FAHFA 40:3

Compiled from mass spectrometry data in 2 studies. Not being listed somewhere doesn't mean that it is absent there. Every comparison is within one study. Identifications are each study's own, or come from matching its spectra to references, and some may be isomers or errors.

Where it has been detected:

blood plasma (Homo sapiens) [2 studies]
umbilical cord blood plasma (Homo sapiens) [1 study]
cord blood plasma (Homo sapiens) [1 study]